== Homo sapiens DDX27 Probable ATP-dependent RNA helicase DDX27 (entries 1 to 291 of 875) ==

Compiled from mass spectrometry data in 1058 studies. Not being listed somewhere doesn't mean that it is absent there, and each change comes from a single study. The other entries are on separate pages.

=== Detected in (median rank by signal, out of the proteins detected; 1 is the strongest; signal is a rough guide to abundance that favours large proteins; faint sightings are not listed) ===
RC-K8 cells; rank 170 of 7800 (1 study)
HaCaT cells (Homo sapiens with Human alphaherpesvirus 1); rank 190 of 5800 (1 study)
NCI-H1568 cells; rank 350 of 7200 (1 study)
MDA-MB-435 cells; rank 190 of 2000 (1 study)
Flp-In T-REx 293 cells; rank 390 of 8300 (1 study)
PSN1 cells; rank 410 of 8900 (1 study)
1321N1 cells; rank 460 of 11000 (1 study)
CHP-212 cells; rank 200 of 1900 (1 study)
PEO1 cells; rank 370 of 6300 (1 study)
Huh7 cells (Homo sapiens with MERS coronavirus); rank 400 of 6900 (1 study)
KYSE-270 cells; rank 460 of 8300 (1 study)
RMG-1 cells; rank 260 of 2500 (1 study)
proximal tubular epithelial cells; rank 410 of 6400 (1 study)
pancreatic cancer cells; rank 420 of 6300 (3 studies, 290 to 540)
kidney organoids; rank 360 of 4200 (1 study)
VL-17A cells; rank 430 of 6100 (1 study)
K029A cells; rank 450 of 6600 (1 study)
embryoid bodies; rank 470 of 7200 (1 study)
RD cells (Homo sapiens with Enterovirus A71); rank 300 of 2600 (1 study)
MCF7 and T47D cells; rank 510 of 7400 (1 study)
BT-20 cells; rank 530 of 8100 (1 study)
MDA-MB-231-LM2 cells; rank 460 of 5600 (1 study)
OCI-Ly1 cells; rank 550 of 7900 (1 study)
1BR3-hTERT cells; rank 540 of 7400 (1 study)
SU.86.86 cells; rank 580 of 7900 (1 study)
cancer cell lines; rank 550 of 6900 (2 studies, 480 to 630)
iPSC-derived midbrain progenitor cells; rank 550 of 6700 (1 study)
OV231 cells; rank 580 of 7200 (1 study)
embryonic stem cells; rank 610 of 7100 (6 studies, 400 to 1700)
N/TERT-1 keratinocytes; rank 600 of 6900 (1 study)
LM2 cells; rank 640 of 7400 (1 study)
umbilical cord blood; rank 350 of 2200 (1 study)
T2 cells; rank 530 of 4700 (1 study)
MEL202 R625G-DEG cells; rank 680 of 7900 (1 study)
293T cells (Homo sapiens with Severe acute respiratory syndrome coronavirus 2); rank 680 of 7600 (1 study)
SK-MEL-28 cells; rank 660 of 7000 (2 studies, 450 to 860)
cervical squamous cell carcinoma cells; rank 630 of 6300 (1 study)
Huh7 cells (Homo sapiens with Severe acute respiratory syndrome coronavirus 2); rank 610 of 5900 (2 studies)
NCI-H929 cells; rank 740 of 8500 (1 study)
A549-hACE2 cells (Homo sapiens with Severe acute respiratory syndrome coronavirus 2); rank 660 of 6700 (1 study)
A549 cells (Homo sapiens with Human adenovirus C serotype 5); rank 600 of 5600 (1 study)
A549-hACE2 cells; rank 680 of 6700 (1 study)
Caco-2 cells (Homo sapiens with Severe acute respiratory syndrome coronavirus 2); rank 590 of 5100 (4 studies, 440 to 820)
BPH1 cells; rank 330 of 1600 (1 study)
LNCaP AI cells; rank 690 of 6700 (1 study)
OMM2.3 cells; rank 500 of 3300 (1 study)
ovarian clear cell carcinoma cells; rank 680 of 6100 (1 study)
TEX cells; rank 720 of 6800 (1 study)
giant cell tumor of bone cells; rank 740 of 7000 (1 study)
KCNR cells; rank 830 of 8700 (1 study)
THP-1 macrophages (Homo sapiens with Vaccinia virus); rank 760 of 7200 (1 study)
GP2d cells; rank 720 of 6200 (1 study)
Huh7 cells (Homo sapiens with SARS coronavirus); rank 730 of 6500 (1 study)
T-ALL cells; rank 800 of 7500 (1 study)
JJN-3 cells; rank 850 of 8400 (1 study)
renal proximal tubular epithelial cells; rank 820 of 7500 (1 study)
SW480 cells; rank 770 of 6700 (8 studies, middle half 680 to 1000)
451Lu cells; rank 600 of 4000 (1 study)
VM-Cub-1 cells; rank 470 of 2400 (1 study)
urothelial cells (Homo sapiens with BK polyomavirus); rank 830 of 7500 (1 study)
Hs 578T cells; rank 730 of 5600 (2 studies, 650 to 800)
urothelial cells; rank 850 of 7500 (1 study)
cultured cancer cells; rank 910 of 8300 (1 study)
BLM cells; rank 880 of 7700 (1 study)
SK-BR-3 cells; rank 750 of 5600 (3 studies, 270 to 1000)
RT-112 cells; rank 510 of 2600 (2 studies, 500 to 510)
Calu-3 cells; rank 870 of 7400 (2 studies, 280 to 1500)
fibroblasts (Homo sapiens with Murine respirovirus); rank 860 of 7300 (1 study)
renal proximal tubular epithelial cells (Homo sapiens with BK polyomavirus); rank 880 of 7500 (1 study)
SUM159PT cells; rank 760 of 5600 (6 studies, 570 to 1400)
A431/CCKBR cells; rank 600 of 3500 (1 study)
HMC3 cells; rank 930 of 8100 (2 studies, 870 to 990)
SW1463 cells; rank 960 of 8600 (1 study)
Mast97 cells; rank 970 of 8700 (1 study)
T24 cells; rank 690 of 4400 (4 studies, 420 to 1100)
gastric cancer cell lines; rank 920 of 7500 (1 study)
SK-MEL-147 cells; rank 960 of 8000 (1 study)
D283 Med cells; rank 1100 of 9600 (1 study)
mesangial cells; rank 890 of 6800 (1 study)
SK-HEP-1 cells; rank 650 of 3600 (1 study)
kidney tubular epithelial cells; rank 1000 of 9200 (1 study)
A375 cells; rank 830 of 5900 (14 studies, middle half 580 to 1000)
KBM-7 cells; rank 940 of 7500 (1 study)
stem cell-derived cerebral organoids; rank 810 of 5600 (1 study)
Panc 10.05 cells; rank 810 of 5500 (1 study)
fibroblasts (Homo sapiens with Human betaherpesvirus 5); rank 910 of 6900 (1 study)
NALM-6 cells; rank 990 of 8100 (1 study)
A431 cells; rank 980 of 7900 (3 studies, 270 to 2200)
HSC-6 cells; rank 630 of 3200 (1 study)
bone marrow stromal stem cells; rank 670 of 3700 (1 study)
osteosarcoma cells; rank 940 of 7100 (1 study)
MDA-MB-468 cells; rank 830 of 5600 (5 studies, 500 to 1400)
SNU-C5 cells (Homo sapiens with Escherichia coli); rank 1100 of 9100 (1 study)
Flp-In 293 cells; rank 980 of 7700 (1 study)
LS1034 cells; rank 1000 of 7900 (1 study)
neuroblastoma cells; rank 700 of 3800 (1 study)
JeKo-1 cells; rank 840 of 5500 (1 study)
RCC4 cells; rank 900 of 6300 (1 study)
A375R cells; rank 850 of 5600 (1 study)
MAST109 cells; rank 1100 of 8700 (1 study)
RD cells; rank 1000 of 7700 (2 studies, 810 to 1200)
naive pluripotent stem cells; rank 760 of 4300 (1 study)
TIG-3 cells; rank 940 of 6700 (1 study)
CD4+ T cells; rank 1000 of 7700 (2 studies, 560 to 1500)
A549 cells (Homo sapiens with Influenza A virus); rank 1100 of 8600 (3 studies, 440 to 2400)
Calu-3 cells (Homo sapiens with Severe acute respiratory syndrome coronavirus 2); rank 1000 of 7400 (4 studies, 510 to 2200)
CHME3 cells; rank 720 of 3800 (1 study)
SiHa cells (Homo sapiens with Human papillomavirus type 16); rank 740 of 3900 (1 study)
BT-474 cells; rank 910 of 5800 (4 studies, 300 to 1600)
U2OS cells; rank 840 of 5000 (19 studies, middle half 660 to 1400)
SNU-423 cells; rank 970 of 6600 (1 study)
prostate cancer cells; rank 810 of 4500 (4 studies, 550 to 1700)
ERα-CALUX cells; rank 830 of 4700 (1 study)
COR-L24 cells; rank 1100 of 8500 (1 study)
urothelial tumoroids; rank 750 of 3800 (1 study)
tumor pericytes; rank 910 of 5600 (1 study)
1411H cells; rank 560 of 2100 (1 study)
SNU-C5 cells; rank 1100 of 8000 (1 study)
HepG2 cells; rank 940 of 5800 (21 studies, middle half 700 to 1400)
A549 cells; rank 970 of 6300 (26 studies, middle half 650 to 1800)
Huh7 cells; rank 1100 of 7300 (10 studies, middle half 660 to 1400)
U1 cells (Homo sapiens with Human immunodeficiency virus 1); rank 1000 of 6400 (1 study)
OVCAR-3 cells; rank 1100 of 7300 (3 studies, 780 to 1400)
bladder cancer cell lines; rank 870 of 4900 (1 study)
H1299 cells; rank 960 of 5900 (2 studies, 930 to 990)
KMS-34 cells; rank 860 of 4700 (1 study)
SW1990 cells; rank 1100 of 7000 (1 study)
urothelial tumor cells; rank 770 of 3700 (1 study)
NCI-H23 cells; rank 940 of 5400 (2 studies, 620 to 1300)
foreskin fibroblasts; rank 1100 of 7200 (1 study)
HFFF-TERT fibroblasts (Homo sapiens with human cytomegalovirus); rank 970 of 5800 (1 study)
DU145 cells; rank 1000 of 6200 (2 studies, 770 to 1200)
B cells; rank 900 of 4900 (2 studies, 580 to 1200)
SW480 and SW620 cells; rank 780 of 3700 (1 study)
T-REx-293 cells; rank 1100 of 7100 (2 studies, 950 to 1200)
SCC13 cells; rank 860 of 4400 (1 study)
HAP1 cells; rank 1100 of 7000 (12 studies, middle half 910 to 1400)
HFFF-TERT fibroblasts; rank 1100 of 6900 (2 studies, 950 to 1300)
293T cells; rank 980 of 5400 (2 studies, 660 to 1300)
RH36 cells; rank 870 of 4300 (1 study)
AGS cells; rank 970 of 5300 (3 studies, 900 to 1000)
MD55A3 cells; rank 1200 of 7700 (1 study)
LN-229 cells; rank 720 of 2900 (1 study)
trophectoderm-like cells; rank 1300 of 8600 (1 study)
pluripotent stem cells; rank 1000 of 5600 (1 study)
LS180 cells; rank 1400 of 11000 (1 study)
breast cell lines; rank 660 of 2300 (1 study)
NCI-H660 cells; rank 1300 of 9500 (1 study)
MelJuSo cells; rank 980 of 5000 (2 studies, 690 to 1300)
OV81.2 cells; rank 1200 of 7200 (1 study)
HEK293T cells (Homo sapiens with Human immunodeficiency virus 1); rank 390 of 800 (1 study)
NLF cells; rank 830 of 3600 (1 study)
iPSC-derived cardioids; rank 940 of 4600 (1 study)
HFFF-TERT fibroblasts (Homo sapiens with Vaccinia virus); rank 1200 of 6900 (2 studies, 980 to 1300)
tonsil; rank 990 of 5000 (1 study)
induced pluripotent stem cells; rank 1200 of 7200 (19 studies, middle half 1000 to 1500)
dermal microvascular endothelial cells; rank 1100 of 6700 (2 studies, 930 to 1400)
RPMI-8226 cells; rank 1100 of 6200 (2 studies, 650 to 1600)
MIA PaCa-2 cells; rank 1000 of 5200 (11 studies, middle half 620 to 1200)
KM12 cells; rank 1100 of 5500 (2 studies, 730 to 1400)
SH-SY5Y cells; rank 1200 of 7500 (12 studies, middle half 960 to 1500)
HEK293T cells; rank 1100 of 5400 (43 studies, middle half 790 to 1400)
PLB-985 cells; rank 1100 of 5900 (1 study)
cultured breast cell line; rank 1200 of 6900 (1 study)
gingival fibroblasts (Homo sapiens with Human alphaherpesvirus 1); rank 1000 of 5200 (1 study)
HT-29 cells; rank 1200 of 7100 (6 studies, 270 to 2100)
EA.hy926 cells; rank 1300 of 7900 (2 studies, 1200 to 1400)
UM-UC-3 cells; rank 940 of 4100 (2 studies, 640 to 1200)
AC16 cells (Homo sapiens with Severe acute respiratory syndrome coronavirus 2); rank 970 of 4400 (1 study)
SF188 cells; rank 770 of 2800 (1 study)
CHLA-266 cells; rank 770 of 2700 (1 study)
A2780 cells; rank 1300 of 7300 (3 studies, 800 to 1600)
MCF-7 cells; rank 1000 of 4600 (31 studies, middle half 760 to 1400)
iPSC-derived cardiac cells; rank 1200 of 6800 (1 study)
HEK293 cells; rank 1200 of 6000 (46 studies, middle half 820 to 1600)
SK-N-BE(2) cells (Homo sapiens with Human alphaherpesvirus 3); rank 1100 of 5600 (1 study)
U-87 MG cells; rank 1300 of 7400 (3 studies, 1000 to 1500)
BE(2)-C cells; rank 1300 of 7400 (1 study)
C3A cells; rank 880 of 3400 (1 study)
H441 cells; rank 1300 of 7600 (3 studies, 1100 to 1400)
HUVEC-CS cells; rank 1200 of 5900 (1 study)
Ramos cells; rank 1000 of 4500 (5 studies, 980 to 2300)
SIG-M5 cells; rank 1200 of 5800 (1 study)
A549 cells (Homo sapiens with Severe acute respiratory syndrome coronavirus 2); rank 970 of 4100 (4 studies, 800 to 2100)
H9 embryonic stem cells; rank 1000 of 4600 (1 study)
NBL-S cells; rank 950 of 3900 (1 study)
SKOV3-IP1 cells; rank 1200 of 6300 (1 study)
H460 cells; rank 1100 of 4800 (2 studies, 1000 to 1100)
SW620 cells; rank 1200 of 6500 (5 studies, 770 to 1400)
MO3.13 cells; rank 660 of 1800 (4 studies, 540 to 790)
A549-ACE2 cells; rank 1200 of 5700 (3 studies, 820 to 2900)
AML cells; rank 1200 of 5800 (4 studies, 440 to 1600)
PNT1A cells; rank 1100 of 5300 (1 study)
OCI-AML2 cells; rank 1100 of 5200 (2 studies, 780 to 1500)
22Rv1 cells; rank 1100 of 5200 (7 studies, 610 to 2900)
low-grade serous ovarian carcinoma cell lines; rank 1200 of 5500 (1 study)
HBLAK cells; rank 760 of 2400 (1 study)
pericytes; rank 1300 of 6500 (1 study)
HepAD38 cells; rank 1000 of 4400 (1 study)
SD-1 cells; rank 1200 of 5700 (1 study)
OECM-1 cells; rank 1300 of 6700 (1 study)
SK-MEL-2 cells; rank 1300 of 6600 (1 study)
MCF10A cells; rank 1200 of 6000 (8 studies, middle half 980 to 1500)
PC-3 and PC-3M cells; rank 820 of 2600 (1 study)
imBMEP-A cells; rank 940 of 3500 (1 study)
JHOC-5 cells; rank 1300 of 6900 (2 studies, 1000 to 1600)
KG-1 cells; rank 1200 of 6000 (1 study)
A549-ACE2 cells (Homo sapiens with Severe acute respiratory syndrome coronavirus 2); rank 1200 of 5700 (3 studies, 840 to 3100)
ME-1 cells; rank 1200 of 5800 (1 study)
HPNE cells; rank 1100 of 4900 (1 study)
pancreatic stellate cells; rank 1100 of 4200 (1 study)
OCI-AML3 cells; rank 1100 of 4300 (3 studies, 580 to 1700)
2102Ep cells; rank 930 of 3200 (1 study)
PC-3 cells; rank 1300 of 6400 (9 studies, middle half 1100 to 1700)
RKO cells; rank 1200 of 5200 (9 studies, middle half 1100 to 1300)
OE33 cells; rank 1100 of 4600 (2 studies, 720 to 1500)
HEK293 Flp-In cells; rank 1500 of 8400 (1 study)
SK-N-SH cells (Homo sapiens with Severe acute respiratory syndrome coronavirus 2); rank 1100 of 4600 (1 study)
DAOY cells; rank 1300 of 5900 (2 studies, 1000 to 1600)
Huh1 cells; rank 1300 of 5900 (2 studies, 1000 to 1500)
A673 cells; rank 1300 of 5900 (2 studies, 980 to 1600)
OVSAHO cells; rank 1200 of 5000 (1 study)
Expi293F cells; rank 980 of 3400 (1 study)
cholangiocytes; rank 1500 of 7500 (1 study)
BT-549 cells; rank 1300 of 5900 (4 studies, 720 to 2100)
CuFi-5 cells; rank 1000 of 3700 (1 study)
LP-1 cells; rank 1500 of 8100 (1 study)
Caco-2 cells; rank 1200 of 5200 (5 studies, 420 to 2800)
SW1710 cells; rank 860 of 2500 (1 study)
NCI-H292 cells; rank 1300 of 6000 (1 study)
MEG-01 cells; rank 1500 of 7300 (2 studies, 1100 to 1800)
skin tumor; rank 1400 of 6500 (1 study)
fibroblasts (Homo sapiens with human cytomegalovirus); rank 1400 of 6600 (1 study)
HFFF-TERT fibroblasts (Homo sapiens with Human betaherpesvirus 5); rank 1400 of 7000 (2 studies, 1400 to 1500)
MDA-MB-231 cells; rank 1200 of 4600 (34 studies, middle half 850 to 1500)
QBI-293 cells; rank 1500 of 7000 (1 study)
lymphoma cell lines; rank 1700 of 9100 (1 study)
BJ-5ta cells; rank 1400 of 6400 (1 study)
NCI-H1975 cells; rank 1300 of 5500 (2 studies, 1200 to 1400)
JSQ-3 cells; rank 1000 of 3300 (1 study)
LNCaP cells; rank 1400 of 6000 (7 studies, 990 to 2900)
HCT116 cells; rank 1300 of 5400 (32 studies, middle half 980 to 1500)
T47D cells; rank 1300 of 5600 (5 studies, 340 to 2300)
fibroblasts; rank 1500 of 6800 (5 studies, 880 to 2800)
HEL92.1.7 cells; rank 1400 of 5800 (1 study)
MNT-1 cells; rank 1400 of 5800 (2 studies, 980 to 1800)
HL-60 cells; rank 1300 of 5400 (5 studies, 350 to 1500)
HEK293T cells (Homo sapiens with Human immunodeficiency virus 2); rank 520 of 820 (1 study)
NB1 cells; rank 1700 of 8300 (2 studies, 1600 to 1700)
Burkitt lymphoma tumor; rank 1300 of 4900 (1 study)
OCI-AML5 cells; rank 1400 of 5900 (1 study)
OMM2.5 cells; rank 1100 of 3400 (1 study)
DLD-1 cells; rank 1100 of 3800 (9 studies, middle half 900 to 1200)
SKM-1 cells; rank 1400 of 6000 (1 study)
HaCaT cells; rank 1000 of 3200 (8 studies, middle half 780 to 1100)
MOLT-4 cells; rank 1400 of 5600 (2 studies, 1200 to 1500)
tumor; rank 1500 of 6200 (1 study)
HD-MB03 cells; rank 1200 of 4300 (2 studies, 990 to 1500)
SNU-387 cells; rank 1500 of 6300 (2 studies, 940 to 2000)
CD4+CCR6+ T cells; rank 1300 of 5000 (1 study)
low-grade serous ovarian cancer cells; rank 1100 of 3400 (1 study)
CD8+ CAR-T cells; rank 1500 of 6400 (1 study)
colon organoids; rank 1600 of 7500 (1 study)
ARPE-19 cells; rank 1500 of 6600 (2 studies, 970 to 2100)
U937 cells; rank 1400 of 5400 (6 studies, 930 to 1600)
SEM cells; rank 1700 of 8100 (1 study)
Ewing sarcoma cells; rank 1600 of 7300 (1 study)
K562 cells; rank 1500 of 6000 (22 studies, middle half 1100 to 1800)
HT-1080 cells; rank 1300 of 5000 (5 studies, 570 to 2000)
bone marrow mesenchymal stem cells; rank 1400 of 5500 (2 studies, 1100 to 1800)
Panc-1 cells; rank 1500 of 6200 (6 studies, 960 to 1800)
LM3 cells; rank 1400 of 5300 (1 study)
A-498 cells; rank 1400 of 5300 (2 studies, 1300 to 1500)
AsPC-1 cells; rank 1200 of 4000 (3 studies, 1100 to 1900)
iPS cells; rank 1100 of 3400 (5 studies, 610 to 1300)
mesenchymal stem cells; rank 1600 of 6900 (2 studies, 880 to 2300)
Jurkat cells; rank 1500 of 6200 (17 studies, middle half 1200 to 2200)
valve interstitial cells; rank 1700 of 7600 (1 study)
liver sinusoidal endothelial cells; rank 1600 of 6800 (1 study)
LNCaP-abl cells; rank 830 of 1900 (1 study)
RS4;11 cells; rank 1500 of 5800 (1 study)
medulloblastoma tumor; rank 1800 of 8300 (1 study)
NCI-H2030 cells; rank 1500 of 5600 (2 studies, 1200 to 1700)
hematopoietic stem cells; rank 1100 of 3500 (1 study)
pericytes (Homo sapiens with Severe acute respiratory syndrome coronavirus 2); rank 1600 of 6500 (1 study)
PL-21 cells; rank 1500 of 5700 (1 study)
iPSC-derived neurons; rank 1600 of 6900 (5 studies, 1100 to 3800)
C-28/I2 cells; rank 1200 of 3800 (1 study)
OVCAR-8 cells; rank 1600 of 6300 (2 studies, 500 to 2600)
KG-1a cells; rank 1500 of 6000 (1 study)
MFM223 and MDA-MB-231 cells; rank 1600 of 6900 (1 study)